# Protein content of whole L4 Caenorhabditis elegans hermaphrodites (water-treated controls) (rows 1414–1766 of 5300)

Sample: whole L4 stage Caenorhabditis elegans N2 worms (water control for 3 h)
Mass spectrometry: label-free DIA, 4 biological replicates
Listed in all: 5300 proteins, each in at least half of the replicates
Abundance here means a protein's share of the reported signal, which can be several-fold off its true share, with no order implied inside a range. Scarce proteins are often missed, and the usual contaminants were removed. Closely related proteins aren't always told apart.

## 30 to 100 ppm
Gene or accession	Name
AC3.2	UDP-glucuronosyltransferase
acdh-11	Acyl-CoA dehydrogenase family member 11
acox-1.5	Probable acyl-coenzyme A oxidase acox-1.5
akt-1	Serine/threonine-protein kinase akt-1
aos-1	SUMO-activating enzyme subunit aos-1
arx-2	Actin-related protein 2
arx-5	Probable actin-related protein 2/3 complex subunit 3
asg-1	Probable ATP synthase subunit g 1, mitochondrial
B0001.4	Probable uridine-cytidine kinase
B0395.3	Carn_acyltransf domain-containing protein
B0495.9	Uncharacterized protein B0495.9
BE0003N10.6a	Methyltransf_21 domain-containing protein
bicd-1	Protein bicaudal D homolog
byn-1	Uncharacterized protein byn-1
C01A2.3	
C01F1.2	
C01F1.5	
C01H6.8a	
C02B10.4	RRM domain-containing protein
C02F5.3	Uncharacterized GTP-binding protein C02F5.3
C05C8.2	KRR1 small subunit processome component
C05C8.7	
C05D9.3	Uncharacterized integrin beta-like protein C05D9.3
C09B8.6a	SHSP domain-containing protein
C09G9.2a	
C10H11.3	UDP-glucuronosyltransferase
C14A4.2	
C17G1.3a	UDP-glucuronosyltransferase
C17G10.2	
C23F12.1a	
C24H12.4a	Helicase C-terminal domain-containing protein
C25D7.6	MCM domain-containing protein
C28A5.3	Annexin
C28C12.7a	
C28C12.9	
C28D4.2a	Choline kinase A1
C29F7.3	UMP-CMP kinase 1
C32E8.9	
C34D4.14c	E3 ubiquitin-protein ligase hecd-1
C36A4.2	Cytochrome P450 family
C44B7.8	
C47B2.2	
C47D2.2	Cytidine deaminase
C51E3.9a	
C52G5.2	DUF1794 domain-containing protein
C55A6.4	
C56C10.3	
CD4.3	Ribosomal_S10 domain-containing protein
chp-1	Cysteine and histidine-rich domain-containing protein 1
clec-180	C-type lectin domain-containing protein 180
coq-5	2-methoxy-6-polyprenyl-1,4-benzoquinol methylase, mitochondrial
coq-8	Atypical kinase coq-8, mitochondrial
cor-1	Coronin-like protein cor-1
csn-4	COP9 signalosome complex subunit 4
csn-5	COP9 signalosome complex subunit 5
csnk-1	Casein kinase I gamma
cup-2	Derlin-1
cysl-3	Cysteine synthase 3
D1054.8	
D1081.8	
D2023.4	Thialysine N-epsilon-acetyltransferase
D2030.3	
daf-31	N-alpha-acetyltransferase daf-31
DC2.3d	Galectin
ddb-1	DNA damage-binding protein 1
dhp-2	Dihydropyrimidinase 2
dhrs-4	Dehydrogenase/reductase SDR family member 4
dis-3	Probable exosome complex exonuclease RRP44
dpf-2	Dipeptidyl peptidase family member 2
erp-44.2	Endoplasmic reticulum resident protein 44.2
exos-2	Exosome complex component RRP4 homolog
F07A11.5	Ribokinase
F08F1.6	Saposin B-type domain-containing protein
F09B9.2a	
F09C12.7	MSP domain-containing protein
F09E5.7	
F10G7.11	
F11A10.7	
F11C1.5a	VWFA domain-containing protein
F11G11.7	J domain-containing protein
F13H8.2	WD_REPEATS_REGION domain-containing protein
F13H8.5a	DB domain-containing protein
F17C11.8	GLUE N-terminal domain-containing protein
F17C8.4	
F17C8.9	
F19B6.1a	Uridine kinase
F20G2.3a	CRAL-TRIO domain-containing protein
F21C10.7	
F23C8.6	
F25G6.8	Signal recognition particle 14 kDa protein
F25H5.1f	
F26D10.9a	Aamy domain-containing protein
F26E4.3	Uncharacterized peptidase C1-like protein F26E4.3
F29C6.1a	
F30H5.1	TPR_REGION domain-containing protein
F31D4.1	RNase_PH domain-containing protein
F32A5.8	
F33C8.3	Tetraspanin
F33D4.5	
F35G12.12	
F36G3.2	Uncharacterized protein F36G3.2
F40A3.6	
F40G9.17	ANK_REP_REGION domain-containing protein
F41D9.3b	
F43D9.3a	
F44G3.2	
F45E12.5b	
F45G2.8	Mitochondrial import inner membrane translocase subunit tim-16
F45H10.1a	Aldedh domain-containing protein
F45H10.3	
F45H10.4	MARVEL domain-containing protein
F46C5.9	WD_REPEATS_REGION domain-containing protein
F46G10.1a	BTB domain-containing protein
F46G11.1a	SF4 helicase domain-containing protein
F48E8.3	FAD_binding_2 domain-containing protein
F48F7.1a	Protein argonaute
F52B5.1a	Anion exchange protein
F52E4.5	
F53E10.6	RRP15-like protein
F53F1.3	Aldo_ket_red domain-containing protein
F54A3.2	
F54A3.5	MICOS complex subunit Mic10
F54C8.7	Uncharacterized protein F54C8.7
F54C9.2	
F54D5.8	J domain-containing protein
F55A12.7	MHD domain-containing protein
F55D10.1	Alpha-mannosidase
F56A6.1a	Piwi-like protein
F56B3.8a	Ribosomal_L2_C domain-containing protein
F56F10.1	Putative serine protease F56F10.1
F57A8.2b	
F58A6.1	
F58F6.4	AAA domain-containing protein
F59G1.3	Vacuolar protein sorting-associated protein 35
fat-4	Delta(5) fatty acid desaturase fat-4
gale-1	UDP-glucose 4-epimerase
gcs-1	Glutamate--cysteine ligase
ger-1	GDP-L-fucose synthase
ges-1	Gut esterase 1
gld-1	Female germline-specific tumor suppressor gld-1
gly-3	Polypeptide N-acetylgalactosaminyltransferase 3
gop-2	GPN-loop GTPase 1
gst-4	Glutathione S-transferase 4
H06I04.3a	Putative rRNA methyltransferase
H37A05.1	LNS2 domain-containing protein
haao-1	3-hydroxyanthranilate 3,4-dioxygenase
ifd-2	Intermediate filament protein ifd-2
K01A11.2	
K01H12.2	
K02G10.7a	
K03A1.2a	LRRCT domain-containing protein
K04G7.10	RRM domain-containing protein
K05B2.5a	MFS domain-containing protein
K07B1.5a	PlsC domain-containing protein
K07E3.3	
K07E3.4a	
K08E4.6	GOLD domain-containing protein
K08F9.2	WD_REPEATS_REGION domain-containing protein
K09A9.2	
K09A9.3	
K09H11.1	
K09H9.6	Brix domain-containing protein
K10C3.5a	Tr-type G domain-containing protein
K11H12.7	
kgb-1	GLH-binding kinase 1
kin-10	Casein kinase II subunit beta
klc-2	Kinesin light chain
leo-1	RNA polymerase-associated protein LEO1
let-268	Multifunctional procollagen lysine hydroxylase and glycosyltransferase
let-418	Protein let-418
lin-53	Probable histone-binding protein lin-53
LLC1.2a	
ltah-1.1	Aminopeptidase ltah-1.1
M01D7.7a	
M01E11.4b	
M04F3.1	RPA_C domain-containing protein
M176.2	Glutathione synthetase
M195.1	Col_cuticle_N domain-containing protein
M57.2a	
mans-2	Mannosyl-oligosaccharide 1,2-alpha-mannosidase mans-2
mcm-5	DNA replication licensing factor mcm-5
metl-1	tRNA (guanine-N(7)-)-methyltransferase
metr-1	Probable methionine synthase
mig-22	Chondroitin sulfate synthase mig-22
mrpl-24	Large ribosomal subunit protein uL24m
mrpl-41	Large ribosomal subunit protein mL41
mrps-10	Small ribosomal subunit protein uS10m
mrps-23	Small ribosomal subunit protein mS23
mrps-5	Small ribosomal subunit protein uS5m
mrps-9	Small ribosomal subunit protein uS9m
mtr-4	mRNA transport homolog 4
mua-3	Transmembrane cell adhesion receptor mua-3
nas-11	Zinc metalloproteinase nas-11
nduv-2	Probable NADH dehydrogenase [ubiquinone] flavoprotein 2, mitochondrial
nep-1	Neprilysin-1
npl-4.2	Nuclear protein localization protein 4 homolog 2
npp-10	Nuclear pore complex protein Nup98-Nup96
npp-18	Nucleoporin SEH1
nsun-1	26S rRNA (cytosine-C(5))-methyltransferase nsun-1
odr-8	Ufm1-specific protease
panl-3	PAN2-PAN3 deadenylation complex subunit PAN3
par-1	Serine/threonine-protein kinase par-1
pat-6	Paralyzed arrest at two-fold protein 6
pcn-1	Proliferating cell nuclear antigen
pept-1	Peptide transporter family 1
pfas-1	Probable phosphoribosylformylglycinamidine synthase
png-1	Peptide-N(4)-(N-acetyl-beta-glucosaminyl)asparagine amidase
pph-5	Serine/threonine-protein phosphatase 5
R05D3.9/R05D3.10	Uncharacterized protein R05D3.9
R05H5.3	Thioredoxin domain-containing protein
R06A4.8	
R07E4.3	
R07H5.3a	
R08E3.1a	
R09B5.6	
R13A1.2c	
R193.2	
R31.1a	
rab-18	Ras-related protein Rab-18
ran-2	Ran GTPase-activating protein 2
rer-1	Protein RER1 homolog
rpa-1	Probable replication factor A 73 kDa subunit
rpb-2	DNA-directed RNA polymerase II subunit RPB2
rpl-31	Large ribosomal subunit protein eL31
rpn-10	26S proteasome non-ATPase regulatory subunit 4
rskn-2	Putative ribosomal protein S6 kinase alpha-2
set-26	Histone-lysine N-methyltransferase set-26
sgk-1	Serine/threonine-protein kinase sgk-1
skr-1	Skp1-related protein
sqt-1	Cuticle collagen sqt-1
stim-1	Stromal interaction molecule 1
T01B7.5a	Sas10 domain-containing protein
T03G6.3	
T04A8.11	Ribosomal_L16 domain-containing protein
T04A8.7a	Aamy domain-containing protein
T04G9.3	L-type lectin-like domain-containing protein
T04G9.4	ACPS domain-containing protein
T05C3.5	
T05E12.6a	CUB_2 domain-containing protein
T05H10.1	USP domain-containing protein
T07D3.9a	
T08B1.1a	MFS domain-containing protein
T10F2.2	
T12D8.9a	
T13F2.2	Putative RNA polymerase II transcriptional coactivator
T13F3.6	DUF19 domain-containing protein
T13H5.8	
T21B10.1	
T23G11.6a	
T23H2.1	
T24C4.1	Peptidase_M16 domain-containing protein
T25G12.7	
T25G3.3	60S ribosomal export protein NMD3
T26A5.3	Complex1_49kDa domain-containing protein
T27A10.7	
T27A3.2	Ubiquitin carboxyl-terminal hydrolase
T28A11.2	DUF19 domain-containing protein
tag-225	Putative metalloproteinase inhibitor tag-225
tag-335	Mannose-1-phosphate guanylyltransferase catalytic subunit beta
top-1	DNA topoisomerase 1
trm-1	tRNA (guanine(26)-N(2))-dimethyltransferase
ttc-36	Tetratricopeptide repeat protein 36
ttll-12	Tubulin--tyrosine ligase-like protein 12
tut-1	Cytoplasmic tRNA 2-thiolation protein 1
twk-18	TWiK family of potassium channels protein 18
txdc-9	Thioredoxin domain-containing protein 9
uba-2	SUMO-activating enzyme subunit uba-2
ubc-13	Ubiquitin-conjugating enzyme E2 13
ubc-7	Probable ubiquitin-conjugating enzyme E2 7
ufm-1	Ubiquitin-fold modifier 1
unc-1	Protein unc-1
unc-112	Protein unc-112
unc-18	Acetylcholine regulator unc-18
unc-97	LIM domain-containing protein unc-97
vps-28	Vacuolar protein sorting-associated protein 28 homolog
W03D8.6c	
W03F9.10	PSP domain-containing protein
W04G3.1a	
W06B11.2	PUM-HD domain-containing protein
W06D4.5	PX domain-containing protein
W07E6.4	
W09C5.1	
wdr-4	tRNA (guanine-N(7)-)-methyltransferase non-catalytic subunit
Y10G11A.1a	5'-nucleotidase
Y110A2AL.13	Peptidyl-prolyl cis-trans isomerase
Y110A7A.18	Piwi-like protein
Y110A7A.6a	6PF2K domain-containing protein
Y111B2A.12a	WD_REPEATS_REGION domain-containing protein
Y116A8C.27a	
Y116A8C.30a	
Y116A8C.34a	Peptidyl-prolyl cis-trans isomerase E
Y119C1B.9	Ig-like domain-containing protein
Y18D10A.19	Peptidylprolyl isomerase
Y18D10A.9	Probable cytosolic iron-sulfur protein assembly protein CIAO1 homolog
Y23H5B.5	WD_REPEATS_REGION domain-containing protein
Y24F12A.2a	
Y25C1A.13	
Y32H12A.3	
Y37A1B.1a	SAP domain-containing protein
Y37A1B.5a	
Y37E11AM.3b	
Y37E3.15a	Nuclear pore protein
Y39B6A.39a	MRP-S28 domain-containing protein
Y41C4A.10	
Y42G9A.4b	
Y44E3A.6a	FHA domain-containing protein
Y45F10D.7	
Y45G12B.2	Zinc finger protein-like 1 homolog
Y45G12B.3	L-2-hydroxyglutarate dehydrogenase, mitochondrial
Y46E12BL.2a	NUC173 domain-containing protein
Y46G5A.12	
Y46G5A.13	
Y46H3A.7a	
Y47G6A.18	
Y47H9C.7	
Y48C3A.3	
Y48E1A.1a	DNA-directed RNA polymerase subunit
Y48G1A.4	
Y48G1A.5a	Importin N-terminal domain-containing protein
Y49E10.2	Glutaredoxin
Y53F4B.39	Beta-lactamase-like protein 2 homolog
Y53G8AR.3a	
Y54E10A.3	
Y54E10BL.5	
Y54E10BR.4	RNA-binding protein NOB1
Y54E10BR.5	Signal peptidase complex catalytic subunit SEC11
Y57A10A.26	
Y57G11C.13	
Y59E9AL.2	
Y67D8C.5a	
Y69E1A.2	
Y71G10AL.1a	
Y71G12B.14	Sm domain-containing protein
Y71H2AL.1	
Y76A2B.1a	
Y77E11A.11a	Calpain catalytic domain-containing protein
Y77E11A.1a	Phosphotransferase
Y79H2A.6a	Actin-related protein 2\/3 complex subunit
Y80D3A.2a	
Y82E9BR.16a	MFS domain-containing protein
Y87G2A.6	PPIase cyclophilin-type domain-containing protein
Y92H12BL.1	Threonylcarbamoyladenosine tRNA methylthiotransferase
ZC416.6a	Leuk-A4-hydro_C domain-containing protein
zig-1	Zwei Ig domain protein zig-1
ZK1098.4	Translation initiation factor eIF2B subunit alpha
ZK1127.4	Protein BCCIP homolog
ZK470.5a	
ZK593.5a	CAP-Gly domain-containing protein
ZK593.7	Sm domain-containing protein
ZK616.4	
ZK616.6a	ER membrane protein complex subunit 4
ZK632.9	Uncharacterized protein ZK632.9
ZK858.6a	Transmembrane 9 superfamily member